== PF3D7_1425200, Enoyl-CoA hydratase, putative, Plasmodium falciparum [Q8ILL1] ==

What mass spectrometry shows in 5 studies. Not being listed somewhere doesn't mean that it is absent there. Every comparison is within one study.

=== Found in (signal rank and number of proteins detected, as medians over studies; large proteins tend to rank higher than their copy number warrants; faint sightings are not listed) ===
- stage V gametocytes [rank 990 of 2300 (1 study)]
- asexual blood stage (Plasmodium falciparum with Homo sapiens) [rank 1700 of 5900 (1 study)]
- cultured cells (Plasmodium falciparum with Homo sapiens) [rank 1100 of 2500 (1 study)]
- cultured cells [rank 1600 of 3800 (2 studies, 1200 to 2100)]
- gametocytes [rank 1900 of 4300 (1 study)]

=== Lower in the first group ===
- GID2 knockout vs wild type — Plasmodium falciparum parasites in cultured human red blood cells, whole cell lysate — 1.7-fold (n=5)